Sus scrofa NADH-ubiquinone oxidoreductase chain 1 (MT-ND1)

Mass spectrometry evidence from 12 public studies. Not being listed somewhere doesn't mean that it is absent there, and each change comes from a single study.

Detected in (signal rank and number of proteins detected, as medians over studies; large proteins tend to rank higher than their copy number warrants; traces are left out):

* sperm  #300 of 1800 (1 study)
* heart  #360 of 2400 (1 study)
* heart left ventricle  #620 of 2400 (2 studies, 480 to 750)
* sperm  #540 of 1700 (1 study)
* vocal fold  #740 of 1600 (1 study)
* caudate nucleus  #1400 of 5100 (1 study)
* heart  #750 of 1400 (1 study)
* liver  #1900 of 5600 (1 study)
* cerebral cortex  #1900 of 4600 (1 study)
* skeletal muscle  #1300 of 2100 (1 study)
* kidney  #2000 of 3300 (1 study)
* pancreatic ductal organoids  #3400 of 8300 (1 study)